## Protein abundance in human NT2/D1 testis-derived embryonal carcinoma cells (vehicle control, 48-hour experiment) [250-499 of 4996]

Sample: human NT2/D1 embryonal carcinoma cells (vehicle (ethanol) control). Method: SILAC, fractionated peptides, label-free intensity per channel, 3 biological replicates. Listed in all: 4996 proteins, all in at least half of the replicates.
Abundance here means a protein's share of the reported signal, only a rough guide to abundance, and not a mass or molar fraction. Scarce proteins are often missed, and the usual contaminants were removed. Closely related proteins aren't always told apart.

| symbol | name | amount (ppm) |
| --- | --- | --- |
| HMGB1/HMGB1P1 | High mobility group protein B1 | 710 |
| RPS16 | Small ribosomal subunit protein uS9 | 700 |
| RPS25 | Small ribosomal subunit protein eS25 | 700 |
| TPR | Nucleoprotein TPR | 700 |
| GSPT1 | Eukaryotic peptide chain release factor GTP-binding subunit ERF3A | 700 |
| H1-4 | Histone H1.4 | 700 |
| IPO7 | Importin-7 | 700 |
| HSPA1A | Heat shock 70 kDa protein 1A | 690 |
| MIF | Macrophage migration inhibitory factor | 680 |
| DDX3X | ATP-dependent RNA helicase DDX3X | 680 |
| RPL10 | Large ribosomal subunit protein uL16 | 670 |
| EIF3B | Eukaryotic translation initiation factor 3 subunit B | 670 |
| CTPS1 | CTP synthase 1 | 670 |
| HYOU1 | Hypoxia up-regulated protein 1 | 670 |
| FUBP1 | Far upstream element-binding protein 1 | 660 |
| MSH6 | DNA mismatch repair protein Msh6 | 660 |
| RPL14 | Large ribosomal subunit protein eL14 | 660 |
| RPL13 | Large ribosomal subunit protein eL13 | 660 |
| CLIC1 | Chloride intracellular channel protein 1 | 660 |
| VDAC2 | Non-selective voltage-gated ion channel VDAC2 | 660 |
| ILF2 | Interleukin enhancer-binding factor 2 | 660 |
| CHST2 | Carbohydrate sulfotransferase 2 | 660 |
| HSD17B10 | 3-hydroxyacyl-CoA dehydrogenase type-2 | 650 |
| HK1 | Hexokinase-1 | 650 |
| HUWE1 | E3 ubiquitin-protein ligase HUWE1 | 650 |
| MYL6 | Myosin light polypeptide 6 | 650 |
| RPL15 | Large ribosomal subunit protein eL15 | 640 |
| CSNK2A1/CSNK2A3 | Casein kinase II subunit alpha | 640 |
| NES | Nestin | 640 |
| CLIC4 | Chloride intracellular channel protein 4 | 630 |
| DDB1 | DNA damage-binding protein 1 | 620 |
| IGF2BP3 | Insulin-like growth factor 2 mRNA-binding protein 3 | 620 |
| EIF3A | Eukaryotic translation initiation factor 3 subunit A | 620 |
| RPS15A | Small ribosomal subunit protein uS8 | 620 |
| HNRNPA3 | Heterogeneous nuclear ribonucleoprotein A3 | 610 |
| UGP2 | UTP--glucose-1-phosphate uridylyltransferase | 610 |
| PRMT1 | Protein arginine N-methyltransferase 1 | 610 |
| YWHAG | 14-3-3 protein gamma | 610 |
| SERPINB9 | Serpin B9 | 610 |
| NUDC | Nuclear migration protein nudC | 600 |
| TPM1 | Tropomyosin alpha-1 chain | 600 |
| RPLP1 | Large ribosomal subunit protein P1 | 600 |
| MDN1 | Midasin | 600 |
| GPI | Glucose-6-phosphate isomerase | 600 |
| CKAP4 | Cytoskeleton-associated protein 4 | 600 |
| PSMA7 | Proteasome subunit alpha type-7 | 590 |
| YBX3 | Y-box-binding protein 3 | 590 |
| GARS1 | Glycine--tRNA ligase | 580 |
| LTA4H | Leukotriene A-4 hydrolase | 580 |
| ST13/ST13P4/ST13P5 | Hsc70-interacting protein | 580 |
| SRSF3 | Serine/arginine-rich splicing factor 3 | 580 |
| EEF1AKMT2 | EEF1A lysine methyltransferase 2 | 570 |
| NUTF2 | Nuclear transport factor 2 | 570 |
| TMSB10 | Thymosin beta-10 | 570 |
| GFPT1 | Glutamine--fructose-6-phosphate aminotransferase [isomerizing] 1 | 560 |
| RPL11 | Large ribosomal subunit protein uL5 | 560 |
| SRSF7 | Serine/arginine-rich splicing factor 7 | 560 |
| EFCAB11 | EF-hand calcium-binding domain-containing protein 11 | 560 |
| CANX | Calnexin | 560 |
| DBN1 | Drebrin | 550 |
| ERH | Enhancer of rudimentary homolog | 550 |
| PARK7 | Parkinson disease protein 7 | 550 |
| RPS21 | Small ribosomal subunit protein eS21 | 550 |
| RPS26/RPS26P11 | Small ribosomal subunit protein eS26 | 540 |
| CBS | Cystathionine beta-synthase | 540 |
| MCM5 | DNA replication licensing factor MCM5 | 540 |
| TUBA1C | Tubulin alpha-1C chain | 530 |
| SF3A1 | Splicing factor 3A subunit 1 | 530 |
| APEX1 | DNA repair nuclease/redox regulator APEX1 | 530 |
| DDX1 | ATP-dependent RNA helicase DDX1 | 530 |
| ATP2A2 | Sarcoplasmic/endoplasmic reticulum calcium ATPase 2 | 520 |
| SRRM2 | Serine/arginine repetitive matrix protein 2 | 520 |
| PPP2CA | Serine/threonine-protein phosphatase 2A catalytic subunit alpha isoform | 520 |
| G3BP1 | Ras GTPase-activating protein-binding protein 1 | 520 |
| CSDE1 | Cold shock domain-containing protein E1 | 520 |
| ACTR3 | Actin-related protein 3 | 520 |
| PPA1 | Inorganic pyrophosphatase | 520 |
| PRKCSH | Glucosidase 2 subunit beta | 520 |
| PSMD11 | 26S proteasome non-ATPase regulatory subunit 11 | 520 |
| PGM1 | Phosphoglucomutase-1 | 520 |
| NPEPPS | Puromycin-sensitive aminopeptidase | 520 |
| PGRMC1 | Membrane-associated progesterone receptor component 1 | 510 |
| RPL27A | Large ribosomal subunit protein uL15 | 510 |
| RPL17 | Large ribosomal subunit protein uL22 | 510 |
| RPN2 | Dolichyl-diphosphooligosaccharide--protein glycosyltransferase subunit 2 | 510 |
| RPL30 | Large ribosomal subunit protein eL30 | 510 |
| CCAR2 | Cell cycle and apoptosis regulator protein 2 | 500 |
| EIF2S3/EIF2S3B | Eukaryotic translation initiation factor 2 subunit 3 | 500 |
| RPS10/RPS10P5 | Small ribosomal subunit protein eS10 | 500 |
| RPL18A | Large ribosomal subunit protein eL20 | 500 |
| TFRC | Transferrin receptor protein 1 | 500 |
| CHD4 | Chromodomain-helicase-DNA-binding protein 4 | 500 |
| ZNF462 | Zinc finger protein 462 | 500 |
| RAB1A | Ras-related protein Rab-1A | 490 |
| KPNA2 | Importin subunit alpha-1 | 490 |
| CRABP1 | Cellular retinoic acid-binding protein 1 | 490 |
| SMARCC1 | SWI/SNF complex subunit SMARCC1 | 490 |
| SLC3A2 | Amino acid transporter heavy chain SLC3A2 | 490 |
| RPL9 | Large ribosomal subunit protein uL6 | 490 |
| AHNAK | Neuroblast differentiation-associated protein AHNAK | 490 |
| GNB1 | Guanine nucleotide-binding protein G(I)/G(S)/G(T) subunit beta-1 | 490 |
| HINT1 | Adenosine 5'-monophosphoramidase HINT1 | 490 |
| SSRP1 | FACT complex subunit SSRP1 | 480 |
| PRPF8 | Pre-mRNA-processing-splicing factor 8 | 480 |
| GCN1 | Stalled ribosome sensor GCN1 | 480 |
| HSD17B4 | Peroxisomal multifunctional enzyme type 2 | 480 |
| RAB7A | Ras-related protein Rab-7a | 480 |
| STRADA/ADAM15 | STE20-related kinase adapter protein alpha | 480 |
| ACLY | ATP-citrate synthase | 480 |
| MSH2 | DNA mismatch repair protein Msh2 | 480 |
| UBE2N | Ubiquitin-conjugating enzyme E2 N | 470 |
| YBX1 | Y-box-binding protein 1 | 470 |
| SLC25A5 | ADP/ATP translocase 2 | 470 |
| H2AJ/H2AC14/H2AC12/… | Histone H2A.J | 470 |
| TAF5 | Transcription initiation factor TFIID subunit 5 | 470 |
| RSF1 | Remodeling and spacing factor 1 | 470 |
| RPS23 | Small ribosomal subunit protein uS12 | 470 |
| DBI | Acyl-CoA-binding protein | 470 |
| COPA | Coatomer subunit alpha | 460 |
| EFTUD2 | 116 kDa U5 small nuclear ribonucleoprotein component | 460 |
| U2AF2 | Splicing factor U2AF 65 kDa subunit | 460 |
| EIF3C/EIF3CL | Eukaryotic translation initiation factor 3 subunit C | 460 |
| HNRNPF | Heterogeneous nuclear ribonucleoprotein F | 460 |
| TPT1 | Translationally-controlled tumor protein | 460 |
| LAP3 | Cytosol aminopeptidase | 460 |
| PSMC2 | 26S proteasome regulatory subunit 7 | 450 |
| ANXA6 | Annexin A6 | 450 |
| EIF3I | Eukaryotic translation initiation factor 3 subunit I | 450 |
| AKR1B1 | Aldo-keto reductase family 1 member B1 | 450 |
| PSMD1 | 26S proteasome non-ATPase regulatory subunit 1 | 450 |
| PSMC5 | 26S proteasome regulatory subunit 8 | 450 |
| RUVBL1 | RuvB-like 1 | 450 |
| SUPT16H | FACT complex subunit SPT16 | 450 |
| TUBB3 | Tubulin beta-3 chain | 440 |
| RAB11B/RAB11A | Ras-related protein Rab-11B | 440 |
| FTSJ3 | pre-rRNA 2'-O-ribose RNA methyltransferase FTSJ3 | 440 |
| FDFT1 | Squalene synthase | 440 |
| FXR1 | RNA-binding protein FXR1 | 440 |
| RPL13A/RPL13AP3 | Large ribosomal subunit protein uL13 | 440 |
| SOD1 | Superoxide dismutase [Cu-Zn] | 440 |
| SF3B2 | Splicing factor 3B subunit 2 | 430 |
| CAPZB | F-actin-capping protein subunit beta | 430 |
| RBPJ | Recombining binding protein suppressor of hairless | 430 |
| PFAS | Phosphoribosylformylglycinamidine synthase | 430 |
| PSMC4 | 26S proteasome regulatory subunit 6B | 430 |
| ESRP1 | Epithelial splicing regulatory protein 1 | 430 |
| SF3A3 | Splicing factor 3A subunit 3 | 430 |
| YWHAH | 14-3-3 protein eta | 420 |
| AP2B1 | AP-2 complex subunit beta | 420 |
| RERGL/ZNF487/ZNF791 | Ras-related and estrogen-regulated growth inhibitor-like protein | 420 |
| TLR9/NEGR1 | Toll-like receptor 9 | 420 |
| IMMT | MICOS complex subunit MIC60 | 420 |
| RPS17 | Small ribosomal subunit protein eS17 | 420 |
| NAP1L4 | Nucleosome assembly protein 1-like 4 | 420 |
| PSMC1 | 26S proteasome regulatory subunit 4 | 420 |
| DNAJA1 | DnaJ homolog subfamily A member 1 | 410 |
| ESYT1 | Extended synaptotagmin-1 | 410 |
| ARHGDIA | Rho GDP-dissociation inhibitor 1 | 410 |
| RPS28 | Small ribosomal subunit protein eS28 | 410 |
| RBM4 | RNA-binding protein 4 | 410 |
| TALDO1 | Transaldolase | 410 |
| RPL26 | Large ribosomal subunit protein uL24 | 410 |
| RPS24 | Small ribosomal subunit protein eS24 | 410 |
| SND1-IT1 | Uncharacterized protein encoded by SND1-IT1 | 410 |
| PPAT | Amidophosphoribosyltransferase | 410 |
| CNDP2 | Cytosolic non-specific dipeptidase | 410 |
| SEPTIN9 | Septin-9 | 410 |
| MAMDC2/GLT1D1 | MAM domain-containing protein 2 | 410 |
| VARS1 | Valine--tRNA ligase | 410 |
| ADH5 | Alcohol dehydrogenase class-3 | 410 |
| RPS29 | Small ribosomal subunit protein uS14 | 400 |
| HDLBP | Vigilin | 400 |
| DDX21 | Nucleolar RNA helicase 2 | 400 |
| EIF4A3 | Eukaryotic initiation factor 4A-III | 400 |
| RTCB | RNA-splicing ligase RtcB homolog | 400 |
| YWHAB | 14-3-3 protein beta/alpha | 400 |
| PKNOX2/KLF17 | Homeobox protein PKNOX2 | 400 |
| PSMC6 | 26S proteasome regulatory subunit 10B | 400 |
| UPF1 | Regulator of nonsense transcripts 1 | 400 |
| FARSB | Phenylalanine--tRNA ligase beta subunit | 400 |
| ELAVL1 | ELAV-like protein 1 | 400 |
| COPB1 | Coatomer subunit beta | 400 |
| PSMA6 | Proteasome subunit alpha type-6 | 400 |
| PSMD3 | 26S proteasome non-ATPase regulatory subunit 3 | 390 |
| PRPS1 | Ribose-phosphate pyrophosphokinase 1 | 390 |
| L1TD1 | LINE-1 type transposase domain-containing protein 1 | 390 |
| NCAPD2 | Condensin complex subunit 1 | 390 |
| GNPDA1/CREM | Glucosamine-6-phosphate deaminase 1 | 390 |
| LAMTOR2 | Ragulator complex protein LAMTOR2 | 390 |
| NAMPT | Nicotinamide phosphoribosyltransferase | 390 |
| PDCD6IP | Programmed cell death 6-interacting protein | 390 |
| ADSS2 | Adenylosuccinate synthetase isozyme 2 | 380 |
| HNRNPA0 | Heterogeneous nuclear ribonucleoprotein A0 | 380 |
| ECPAS | Proteasome adapter and scaffold protein ECM29 | 380 |
| UBAP2L | Ubiquitin-associated protein 2-like | 380 |
| LAMC1 | Laminin subunit gamma-1 | 380 |
| SLC1A7 | Excitatory amino acid transporter 5 | 380 |
| CTNND1 | Catenin delta-1 | 380 |
| RPL19 | Large ribosomal subunit protein eL19 | 380 |
| PABPN1 | Polyadenylate-binding protein 2 | 380 |
| RPL28 | Large ribosomal subunit protein eL28 | 370 |
| CTSD | Cathepsin D | 370 |
| RPL36 | Large ribosomal subunit protein eL36 | 370 |
| PSMC3 | 26S proteasome regulatory subunit 6A | 370 |
| MLEC | Malectin | 370 |
| CNPY2 | Protein canopy homolog 2 | 370 |
| SLC25A13 | Electrogenic aspartate/glutamate antiporter SLC25A13, mitochondrial | 370 |
| SNRPD3 | Small nuclear ribonucleoprotein Sm D3 | 370 |
| DNMT1 | DNA (cytosine-5)-methyltransferase 1 | 370 |
| CAPZA1 | F-actin-capping protein subunit alpha-1 | 370 |
| NUMA1 | Nuclear mitotic apparatus protein 1 | 370 |
| WASF1/HCFC1R1 | Actin-binding protein WASF1 | 370 |
| MAT2A | S-adenosylmethionine synthase isoform type-2 | 370 |
| CSTB | Cystatin-B | 360 |
| SNRNP70 | U1 small nuclear ribonucleoprotein 70 kDa | 360 |
| BTF3 | Transcription factor BTF3 | 360 |
| TNPO1 | Transportin-1 | 360 |
| BRD4 | Bromodomain-containing protein 4 | 360 |
| NUP93 | Nuclear pore complex protein Nup93 | 350 |
| ADAR | Double-stranded RNA-specific adenosine deaminase | 350 |
| EIF6 | Eukaryotic translation initiation factor 6 | 350 |
| CBX3 | Chromobox protein homolog 3 | 350 |
| TCEA1 | Transcription elongation factor A protein 1 | 350 |
| NUP85 | Nuclear pore complex protein Nup85 | 350 |
| FEN1 | Flap endonuclease 1 | 350 |
| PSMA5 | Proteasome subunit alpha type-5 | 350 |
| EIF3L | Eukaryotic translation initiation factor 3 subunit L | 350 |
| TXN | Thioredoxin | 350 |
| RANBP2 | E3 SUMO-protein ligase RanBP2 | 350 |
| CAPN1 | Calpain-1 catalytic subunit | 350 |
| THRAP3 | Thyroid hormone receptor-associated protein 3 | 340 |
| ALDH7A1 | Alpha-aminoadipic semialdehyde dehydrogenase | 340 |
| FDPS | Farnesyl pyrophosphate synthase | 340 |
| H3-3A | Histone H3.3 | 340 |
| QPRT | Nicotinate-nucleotide pyrophosphorylase [carboxylating] | 340 |
| MAPRE1 | Microtubule-associated protein RP/EB family member 1 | 340 |
| U2AF1/U2AF1L4 | Splicing factor U2AF 35 kDa subunit | 340 |
| HNRNPH3 | Heterogeneous nuclear ribonucleoprotein H3 | 340 |
| ADAM18 | Disintegrin and metalloproteinase domain-containing protein 18 | 340 |
| LGALS8/FAM229A/OR11G2 | Galectin-8 | 340 |
| RPL24 | Large ribosomal subunit protein eL24 | 330 |
| GSN | Gelsolin | 330 |
| HNRNPAB | Heterogeneous nuclear ribonucleoprotein A/B | 330 |
| LRRC47 | Leucine-rich repeat-containing protein 47 | 330 |
| RNH1 | Ribonuclease inhibitor | 330 |
| RPS27 | Small ribosomal subunit protein eS27 | 330 |
| PLEC | Plectin | 330 |
| EIF3D | Eukaryotic translation initiation factor 3 subunit D | 330 |
| LTB | Lymphotoxin-beta | 330 |
| PSMA2 | Proteasome subunit alpha type-2 | 330 |